CCT8, T-complex protein 1 subunit theta, Arabidopsis thaliana

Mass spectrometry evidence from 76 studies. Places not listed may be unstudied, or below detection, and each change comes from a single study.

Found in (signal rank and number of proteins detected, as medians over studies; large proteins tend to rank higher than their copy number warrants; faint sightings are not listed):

  cell suspension culture; #300 of 4800 (1 study)
  embryo; #200 of 1900 (1 study)
  cultured cells; #270 of 3500 (3 studies, 140 to 520)
  mature pollen; #360 of 3700 (1 study)
  root; #410 of 4800 (7 studies, 250 to 710)
  whole plant; #560 of 4600 (5 studies, 290 to 3600)
  seedling; #590 of 3900 (20 studies, middle half 420 to 840)
  leaf epidermis (Arabidopsis thaliana with Fusarium graminearum); #630 of 3600 (1 study)
  leaf epidermis; #670 of 3700 (1 study)
  shoot; #800 of 4400 (5 studies, 480 to 1500)
  rosette; #600 of 2500 (5 studies, 450 to 1000)
  leaf; #670 of 2600 (14 studies, middle half 540 to 740)
  dry seed; #720 of 2800 (1 study)
  seed; #620 of 1400 (3 studies, 440 to 800)
  seedling (Arabidopsis thaliana with Actinacidiphila bryophytorum); #840 of 2400 (1 study)
  seedling (Arabidopsis thaliana with Actinacidiphila cocklensis); #860 of 2400 (1 study)
  leaf trichomes; #580 of 940 (1 study)

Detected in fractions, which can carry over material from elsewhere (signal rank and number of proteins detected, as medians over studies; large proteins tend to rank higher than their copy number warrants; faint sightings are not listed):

  cell suspension culture, soluble fraction; #200 of 6000 (1 study)
  cotyledon, soluble fraction; #140 of 1800 (1 study)
  seed, polysomes; #390 of 5300 (1 study)
  inflorescence, nuclei-enriched extract; #320 of 3200 (1 study)
  seed, monosomes; #540 of 6300 (1 study)
  cultured cells, clathrin-coated vesicles; #410 of 3400 (1 study)
  hypocotyl, cytosol; #450 of 1700 (1 study)
  leaf, membranes; #740 of 2600 (1 study)
  root, plasma membrane; #1100 of 4800 (1 study)

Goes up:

  seeds of Arabidopsis thaliana Col-0; 26 h vs 6 h after imbibition: 4.1-fold (n=3)

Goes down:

  seeds of Arabidopsis thaliana Col-0; 72 h vs 48 h after imbibition: 3.2-fold (n=3)

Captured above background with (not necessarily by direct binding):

  streptavidin-enriched biotinylated proteins from aerial parts of estradiol-induced transgenic Arabidopsis thaliana plants; MKK2-TurboID pull-down vs TurboID alone: 7.5-fold (n=3)
  anti-FLAG pull-downs from leaves of Arabidopsis thaliana Col-0 plants; FLAG-His-ZTL decoy pull-down vs FLAG-His-GFP pull-down: 4.7-fold (n=3)
  anti-HA immunoprecipitates from Arabidopsis thaliana seedlings; 3HA-FBW2 pull-down vs Col-0 control: 7.3-fold (n=4)
  anti-HA immunoprecipitates from Arabidopsis thaliana seedlings; 3HA-FBW2 pull-down in ago1-27 mutant vs Col-0 control: 6-fold (n=4)
  streptavidin pull-downs from biotin-treated 7-day-old Arabidopsis thaliana seedlings; GBPL3-TurboID-3HA pull-down vs wild-type control pull-down: 2.5-fold (n=2)
  anti-GFP pull-downs from 7-day-old Arabidopsis thaliana seedlings expressing AP-3β-GFP vs anti-GFP pull-downs from 7-day-old Arabidopsis thaliana seedlings expressing GFP; AP-3β-GFP pull-down vs GFP alone: quantified only in AP-3β-GFP (n=2)
  anti-GFP pull-downs from three-week-old Arabidopsis thaliana plants; SWP73B-YFP pull-down vs YFP-only control: 3.5-fold (n=6)